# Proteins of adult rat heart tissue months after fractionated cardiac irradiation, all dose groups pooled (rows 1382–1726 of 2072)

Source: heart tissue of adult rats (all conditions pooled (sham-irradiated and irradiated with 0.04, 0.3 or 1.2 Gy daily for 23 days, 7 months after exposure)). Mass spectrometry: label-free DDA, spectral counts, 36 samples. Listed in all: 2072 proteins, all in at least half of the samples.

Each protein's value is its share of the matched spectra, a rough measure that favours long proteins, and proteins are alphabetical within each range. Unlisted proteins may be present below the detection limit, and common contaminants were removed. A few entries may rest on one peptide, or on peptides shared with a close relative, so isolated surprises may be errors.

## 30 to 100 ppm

| symbol | protein name |
| --- | --- |
| A0A0G2K613 | Uncharacterized protein |
| A1bgl1 | Alpha-1-B glycoprotein like 1 |
| AABR07034736.1 | Ig-like domain-containing protein |
| Aarsd1 | Alanyl-tRNA editing protein Aarsd1 |
| Acot9 | Acyl-CoA thioesterase 9 |
| Acp6 | Acid phosphatase 6, lysophosphatidic |
| Actr1b | ARP1 actin-related protein 1 homolog B (Yeast) |
| Actr2 | Actin-related protein 2 |
| Akap8 | A-kinase anchor protein 8 |
| Akap9 | A-kinase-anchoring protein 9 |
| Akr1a1 | Aldo-keto reductase family 1 member A1 |
| Akt1s1 | AKT1 substrate 1 |
| Alcam | CD166 antigen |
| Aldh3a2 | Aldehyde dehydrogenase |
| Ank2 | Ankyrin 2 |
| Anxa7 | Annexin |
| Ap2b1 | AP-2 complex subunit beta |
| Apcs | Serum amyloid P-component |
| Apeh | Acylamino-acid-releasing enzyme |
| Apex1 | DNA repair nuclease/redox regulator APEX1 |
| Apoc3 | Apolipoprotein C-III |
| Apoh | Apolipoprotein H |
| Arhgdib | Rho GDP dissociation inhibitor beta |
| Armt1 | Damage-control phosphatase ARMT1 |
| Arpc1a | Actin-related protein 2/3 complex subunit 1A |
| Arpc5l | Actin-related protein 2/3 complex subunit 5-like protein |
| Asmtl | Acetylserotonin O-methyltransferase-like |
| Atad3a | ATPase family AAA domain-containing protein 3A |
| Atpaf2 | ATP synthase mitochondrial F1 complex assembly factor 2 |
| Aven | Apoptosis and caspase activation inhibitor |
| B2m | Beta-2-microglobulin |
| Basp1 | Brain acid soluble protein 1 |
| Bcap31 | B-cell receptor-associated protein 31 |
| Bcs1l | BCS1 homolog, ubiquinol-cytochrome c reductase complex chaperone |
| Bgn | Biglycan |
| Bod1l1 | Biorientation of chromosomes in cell division 1-like 1 |
| Brox | BRO1 domain-containing protein BROX |
| Bst2 | Bone marrow stromal antigen 2 |
| C9 | Complement component C9 |
| Ca14 | Carbonic anhydrase 14 |
| Ca4 | Carbonic anhydrase 4 |
| Caskin2 | Cask-interacting protein 2 |
| Cc2d1b | Coiled-coil and C2 domain-containing protein 1B |
| Ccdc12 | Coiled-coil domain containing 12 (Predicted), isoform CRA_a |
| Ccdc91 | Coiled-coil domain-containing protein 91 |
| Ccdc9b | Coiled-coil domain containing 9B |
| Cd151 | CD151 antigen |
| Cd44 | CD44 antigen |
| Cd9 | CD9 antigen |
| Cd93 | Complement component C1q receptor |
| Cdc42 | Cell division control protein 42 homolog |
| Cdh5 | Cadherin 5 |
| Cdnf | Cerebral dopamine neurotrophic factor |
| Chchd6 | MICOS complex subunit Mic25 |
| Chmp1a | Charged multivesicular body protein 1A |
| Chmp6 | Charged multivesicular body protein 6 |
| Clpp | ATP-dependent Clp protease proteolytic subunit |
| Cmc1 | COX assembly mitochondrial protein |
| Cnn3 | Calponin-3 |
| Cnpy3 | Canopy FGF-signaling regulator 3 |
| Coa6 | Cytochrome c oxidase assembly factor 6 |
| Col4a2 | Collagen type IV alpha 2 chain |
| Cops2 | COP9 signalosome complex subunit 2 |
| Cops7a | COP9 (Constitutive photomorphogenic) homolog, subunit 7a (Arabidopsis thaliana) (Predicted) |
| Cops9 | COP9 signalosome subunit 9 |
| Cox7c | Cytochrome c oxidase subunit 7C, mitochondrial |
| Cpne3 | Copine 3 |
| Cpsf6 | Cleavage and polyadenylation specific factor 6, 68kDa (Predicted), isoform CRA_b |
| Cpt1a | Carnitine O-palmitoyltransferase 1, liver isoform |
| Crip1 | Cysteine-rich protein 1 |
| Crym | Ketimine reductase mu-crystallin |
| Csdc2 | Cold shock domain-containing protein C2 |
| Cse1l | Chromosome segregation 1-like |
| Csnk2a1 | Casein kinase II subunit alpha |
| Cst3 | Cystatin-C |
| Ctbp1 | C-terminal-binding protein 1 |
| Ctsc | Dipeptidyl peptidase 1 |
| Cwc15 | Spliceosome-associated protein CWC15 homolog |
| Czib | CXXC motif containing zinc binding protein |
| D3ZPL2 | Uncharacterized protein |
| Dab2 | Disabled homolog 2 |
| Ddost | Dolichyl-diphosphooligosaccharide--protein glycosyltransferase 48 kDa subunit |
| Ddx1 | ATP-dependent RNA helicase DDX1 |
| Ddx3y | DEAD-box helicase 3, Y-linked |
| Ddx5 | DEAD (Asp-Glu-Ala-Asp) box polypeptide 5 |
| Dnajb6 | DnaJ homolog subfamily B member 6 |
| Dnajc19 | DnaJ heat shock protein family (Hsp40) member C19 |
| Dpp7 | Dipeptidyl peptidase 2 |
| Dtd1 | D-aminoacyl-tRNA deacylase |
| Dusp27 | Dual-specificity phosphatase 27, atypical |
| Dync1li2 | Cytoplasmic dynein 1 light intermediate chain 2 |
| Ecsit | Evolutionarily conserved signaling intermediate in Toll pathway, mitochondrial |
| Edf1 | Endothelial differentiation-related factor 1 |
| Ehbp1 | EH domain-binding protein 1 |
| Eif2a | Eukaryotic translation initiation factor 2A |
| Eif3b | Eukaryotic translation initiation factor 3 subunit B |
| Eif3l | Eukaryotic translation initiation factor 3, subunit 6 interacting protein |
| Eif4a1 | Eukaryotic translation initiation factor 4A1 |
| Eif5 | Eukaryotic translation initiation factor 5 |
| Eml2 | Echinoderm microtubule-associated protein-like 2 |
| ENSRNOG00000065855 | Ig-like domain-containing protein |
| Epn1 | Epsin-1 |
| Eps15l1 | Epidermal growth factor receptor pathway substrate 15-like 1 |
| Erlin2 | Erlin-2 |
| Erp44 |  |
| Esam | Endothelial cell-selective adhesion molecule |
| Etfrf1 | Electron transfer flavoprotein regulatory factor 1 |
| Fam107b | Protein FAM107B |
| Fkbp4 | Peptidyl-prolyl cis-trans isomerase FKBP4 |
| Flad1 | FAD synthase |
| Flot2 | Flotillin-2 |
| Fscn1 | Fascin |
| Fxyd1 | Phospholemman |
| Fyco1 | FYVE and coiled-coil domain containing 1 (Predicted) |
| Gab1 | GRB2-associated-binding protein 1 |
| Glrx3 | Glutaredoxin-3 |
| Glrx5 | Glutaredoxin 5 |
| Gls | Glutaminase kidney isoform, mitochondrial |
| Gnb1 | Guanine nucleotide-binding protein G(I)/G(S)/G(T) subunit beta-1 |
| Gng5 | Guanine nucleotide-binding protein subunit gamma |
| Golga5 | Golgin subfamily A member 5 |
| Golm1 | Golgi membrane protein 1 |
| Gpc4 | Glypican 4 |
| Gpx4 | Glutathione peroxidase |
| Grb2 | Growth factor receptor-bound protein 2 |
| Gss | Glutathione synthetase |
| Hars | Dead end homolog 1 (Zebrafish) |
| Hbs1l | HBS1-like protein |
| Hcls1 | Hematopoietic cell-specific LYN substrate 1 |
| Hddc3 | HD domain containing 3 (Predicted), isoform CRA_b |
| Hexim1 | Protein HEXIM1 |
| Higd2al1 | HIG1 hypoxia inducible domain family, member 2A-like 1 |
| Hmox2 | Heme oxygenase 2 |
| Hnrnph1 | Heterogeneous nuclear ribonucleoprotein H |
| Hnrnpm | Heterogeneous nuclear ribonucleoprotein M |
| Hp1bp3 | Heterochromatin protein 1-binding protein 3 |
| Hspa4l | Heat shock 70 kDa protein 4L |
| Htra2 | HtrA serine peptidase 2 |
| Iah1 | Isoamyl acetate-hydrolyzing esterase 1 homolog |
| Iba57 | Iron-sulfur cluster assembly factor IBA57 |
| Irf2bp2 | Interferon regulatory factor 2-binding protein 2 |
| Isyna1 | Inositol-3-phosphate synthase 1 |
| Itga1 | Integrin alpha-1 |
| Kank2 | KN motif and ankyrin repeat domain-containing protein 2 |
| Kras | GTPase KRas |
| Lamtor1 | Ragulator complex protein LAMTOR1 |
| Lancl1 | Glutathione S-transferase LANCL1 |
| Lima1 | LIM domain and actin-binding protein 1 |
| Limd1 | LIM domain-containing protein 1 |
| Lin7c | Protein lin-7 homolog C |
| Lman1 | Protein ERGIC-53 |
| LOC100362432 | Mitochondrial import inner membrane translocase subunit TIM23 |
| LOC100911295 | High-mobility group nucleosome binding domain 1 |
| LOC100912618 | Ubiquitin-conjugating enzyme E2 V1 |
| LOC103694865 | TATA-binding protein-associated factor 2N-like |
| LOC108348180 | Signal recognition particle subunit SRP72-like |
| LOC120096209 | glyceraldehyde-3-phosphate dehydrogenase (phosphorylating) |
| LOC683897 | Similar to Protein C6orf203 |
| LOC687508 | RCG54339, isoform CRA_c |
| Lpl | Lipoprotein lipase |
| Lsm7 | LSM7 homolog, U6 small nuclear RNA and mRNA degradation-associated |
| Lta4h | Leukotriene A-4 hydrolase |
| Luzp1 | Leucine zipper protein 1 |
| Lyrm9 | LYR motif-containing protein 9 |
| M6pr | Cation-dependent mannose-6-phosphate receptor |
| Map7d2 | MAP7 domain-containing protein 2 |
| Mcrip1 | Mapk-regulated corepressor-interacting protein 1 |
| Mcrip2 | MAPK-regulated co-repressor-interacting protein 2 |
| Metap2 | Methionine aminopeptidase 2 |
| Mifl2 | Macrophage migration inhibitory factor |
| Mink1 | Misshapen-like kinase 1 |
| Mrpl27 | Mitochondrial ribosomal protein L27 |
| Mrpl42 | 28S ribosomal protein L42, mitochondrial |
| Mrpl43 | Mitochondrial ribosomal protein L43 |
| Mrpl45 | Mitochondrial ribosomal protein L45 |
| Mrpl50 | Mitochondrial ribosomal protein L50 |
| Mrpl55 | Mitochondrial ribosomal protein L55 |
| Mrps22 | Mitochondrial ribosomal protein S22 |
| Mrps23 | Mitochondrial ribosomal protein S23 |
| Mrps30 | Mitochondrial ribosomal protein S30 |
| Msra | Mitochondrial peptide methionine sulfoxide reductase |
| Msrb2 | Methionine-R-sulfoxide reductase B2, mitochondrial |
| Mt-atp8 | ATP synthase F(0) complex subunit 8 |
| Mt-co3 | Cytochrome c oxidase subunit 3 |
| Mt-nd3 | NADH-ubiquinone oxidoreductase chain 3 |
| Mthfd1 | C-1-tetrahydrofolate synthase, cytoplasmic |
| Mtpn | Myotrophin |
| Mtus2 | Microtubule-associated scaffold protein 2 |
| Myadm | Myadm protein |
| Mylk | Myosin light chain kinase |
| Myo1c | Unconventional myosin-Ic |
| Myom3 | Myomesin 3 |
| Myzap | Myocardial zonula adherens protein |
| Nadk2 | NAD kinase 2, mitochondrial |
| Napg | NSF attachment protein gamma |
| Naprt | Nicotinate phosphoribosyltransferase |
| Naxd | ATP-dependent (S)-NAD(P)H-hydrate dehydratase |
| Ndufa1 | NADH:ubiquinone oxidoreductase subunit A1 |
| Ndufa3-ps3 | NADH dehydrogenase [ubiquinone] 1 alpha subcomplex subunit 3 |
| Ndufaf6 | NADH dehydrogenase (ubiquinone) complex I, assembly factor 6 |
| Nefm | Neurofilament medium polypeptide |
| Nfya | Nuclear transcription factor Y subunit alpha |
| Nmt1 | Glycylpeptide N-tetradecanoyltransferase 1 |
| Npc2 | NPC intracellular cholesterol transporter 2 |
| Nqo2 | Ribosyldihydronicotinamide dehydrogenase [quinone] |
| Nt5c3a | 5'-nucleotidase |
| Nudt8 | Nudix hydrolase 8 |
| Nup153 | Nuclear pore complex protein Nup153 |
| Nup62 | Nuclear pore glycoprotein p62 |
| Nutf2 | Nuclear transport factor 2 |
| Olr1121 | Olfactory receptor |
| Oplah | 5-oxoprolinase |
| Orm1 | Alpha-1-acid glycoprotein |
| Osgep | tRNA N6-adenosine threonylcarbamoyltransferase |
| Otud4 | OTU deubiquitinase 4 |
| P33monox | Putative monooxygenase p33MONOX |
| Pabpn1 | Poly(A) binding protein, nuclear 1, isoform CRA_a |
| Pcnp | PEST proteolytic signal-containing nuclear protein |
| Pcyt1a | Choline-phosphate cytidylyltransferase A |
| Pcyt2 | Ethanolamine-phosphate cytidylyltransferase |
| Pdcd6 | Programmed cell death protein 6 |
| Pdp1 | [Pyruvate dehydrogenase [acetyl-transferring]]-phosphatase 1, mitochondrial |
| Pea15 | Astrocytic phosphoprotein PEA-15 |
| Penk | Proenkephalin-A |
| Pfdn1 | Prefoldin 1 (Predicted) |
| Pfdn5 | Prefoldin 5 (Predicted), isoform CRA_a |
| Pfkp | ATP-dependent 6-phosphofructokinase, platelet type |
| Pgp | Glycerol-3-phosphate phosphatase |
| Phyh | Phytanoyl-CoA dioxygenase, peroxisomal |
| Picalm | Clathrin-assembly lymphoid myeloid leukemia protein |
| Pir | Pirin |
| Pithd1 | PITH domain-containing 1 |
| Pja2 | E3 ubiquitin-protein ligase Praja-2 |
| Pkia | cAMP-dependent protein kinase inhibitor alpha |
| Plaa | Phospholipase A-2-activating protein |
| Plbd1 | Phospholipase B-like 1 |
| Plcd1 | Phosphoinositide phospholipase C |
| Pls3 | Plastin-3 |
| Pm20d2 | Peptidase M20 domain-containing protein 2 |
| Pmm2 | Phosphomannomutase |
| Pmpcb | Mitochondrial-processing peptidase subunit beta |
| Podxl | Podocalyxin |
| Popdc2 | Popeye domain-containing 2 |
| Ppib | Peptidyl-prolyl cis-trans isomerase B |
| Ppm1f | Protein phosphatase 1F |
| Ppp1r14a | Protein phosphatase 1 regulatory subunit 14A |
| Ppp1r1a | Protein phosphatase 1 regulatory subunit 1A |
| Ppp1r9b | Neurabin-2 |
| Ppp5c | Serine/threonine-protein phosphatase 5 |
| Ppp6r3 | Protein phosphatase 6, regulatory subunit 3 |
| Pqbp1 | Polyglutamine-binding protein 1 |
| Prep | Prolyl endopeptidase |
| Prkab1 | 5'-AMP-activated protein kinase subunit beta-1 |
| Prom1 | Prominin 1 |
| Prph | Peripherin |
| Psap | Prosaposin |
| Psmb6 | Proteasome subunit beta type-6 |
| Pter | N-acetyltaurine hydrolase |
| Pycard | PYD and CARD domain-containing |
| Pyurf | Protein preY, mitochondrial |
| Rab1A | Ras-related protein Rab-1A |
| Rab3a | Ras-related protein Rab-3A |
| Rab5b | RAB5B, member RAS oncogene family |
| Rac1 | Ras-related C3 botulinum toxin substrate 1 |
| Raly | RALY heterogeneous nuclear ribonucleoprotein |
| Rcn2 | Reticulocalbin-2 |
| Reep5 | Receptor expression-enhancing protein 5 |
| RGD1561671 | Similar to RIKEN cDNA 2900010M23 |
| Rpl10l | Ribosomal protein L10-like |
| Rpl14 | Large ribosomal subunit protein eL14 |
| Rpl18a | Large ribosomal subunit protein eL20 |
| Rpl29 | Large ribosomal subunit protein eL29 |
| Rpl31 | Large ribosomal subunit protein eL31 |
| Rpl35l1 | Large ribosomal subunit protein uL29 |
| Rpl37a | Large ribosomal subunit protein eL43 |
| Rpl39 | Large ribosomal subunit protein eL39 |
| Rplp1 | Large ribosomal subunit protein P1 |
| Rpn1 | Dolichyl-diphosphooligosaccharide--protein glycosyltransferase subunit 1 |
| Rps23l1 | Small ribosomal subunit protein uS12 |
| Rps26 | Small ribosomal subunit protein eS26 |
| Rtcb | RNA-splicing ligase RtcB homolog |
| Rtn3 | Reticulon |
| S100a6 | Protein S100-A6 |
| Scaf4 | SR-related and CTD-associated factor 4 |
| Schip1 | Schwannomin-interacting protein 1 |
| Scpep1 | Retinoid-inducible serine carboxypeptidase |
| Sec61b | Protein transport protein Sec61 subunit beta |
| Sec61g | RCG23282, isoform CRA_a |
| Selenop | Selenoprotein P |
| Selenos | Selenoprotein S |
| Sf3b1 | Splicing factor 3b, subunit 1 |
| Sh3gl1 | Endophilin-A2 |
| Sirt2 | NAD-dependent protein deacetylase |
| Snd1 | Staphylococcal nuclease domain-containing protein 1 |
| Snx2 | Sorting nexin 2 |
| Sord | Sorbitol dehydrogenase |
| Sptb | Spectrin beta chain |
| Sra1 | Steroid receptor RNA activator 1 |
| Sri | LOC683667 protein |
| Srrm2 | Serine/arginine repetitive matrix 2 |
| Srsf1 | RCG34610, isoform CRA_c |
| Srsf2 | Serine/arginine-rich splicing factor 2 |
| Ssb | Lupus La protein homolog |
| Stam | Signal transducing adaptor molecule |
| Strn3 | Striatin-3 |
| Stx4 | Syntaxin-4 |
| Stx6 | Syntaxin-6 |
| Sumo3 | Small ubiquitin-related modifier 3 |
| Susd2 | Sushi domain containing 2 (Predicted), isoform CRA_a |
| Tango2 | Transport and golgi organization 2 homolog |
| Tardbp | RCG31562, isoform CRA_c |
| Tcap | Uncharacterized protein |
| Tesc | Tescalcin |
| Tgfbi | Transforming growth factor, beta-induced |
| Them4 | Acyl-coenzyme A thioesterase THEM4 |
| Timm21 | Mitochondrial import inner membrane translocase subunit Tim21 |
| Timm9 | Mitochondrial import inner membrane translocase subunit Tim9 |
| Tmem109 | Voltage-gated monoatomic cation channel TMEM109 |
| Tmx4 | Thioredoxin domain containing 13 |
| Tomm22 | Mitochondrial import receptor subunit TOM22 homolog |
| Tomm40 | Mitochondrial import receptor subunit TOM40 homolog |
| Topors | TOP1-binding arginine/serine-rich protein |
| Tpp1 | Tripeptidyl-peptidase 1 |
| Trim55 | Tripartite motif-containing protein 55 |
| Tsc22d1 | TSC22 domain family protein 1 |
| Tsc22d4 | TSC22 domain family protein 4 |
| Tstd3 | Similar to CG12279-PA |
| Txlna | Taxilin alpha |
| Uchl3 | Ubiquitin carboxyl-terminal hydrolase isozyme L3 |
| Uggt1 | UDP-glucose:glycoprotein glucosyltransferase 1 |
| Uqcr11 | Cytochrome b-c1 complex subunit 10 |
| Vamp5 | Vesicle-associated membrane protein 5 |
| Vasp | Vasodilator-stimulated phosphoprotein |
| Vps26a | Vacuolar protein sorting-associated protein 26A |
| Vps29 | Vacuolar protein sorting-associated protein 29 |
| Vti1a | Vesicle transport through interaction with t-SNAREs homolog 1A |
| Vtn | Vitronectin |
| Vwa3a | RCG39867, isoform CRA_b |
| Wasf2 | WASP family member 2 |
| Washc1 | WASH complex subunit 1 |
| Wdr55 | WD repeat-containing protein 55 |
| Xpnpep1 | Xaa-Pro aminopeptidase 1 |
| Zc3h15 | Zinc finger CCCH domain-containing protein 15 |
| Zc3h4 | Zinc finger CCCH-type-containing 4 |
| Zfand6 | AN1-type zinc finger protein 6 |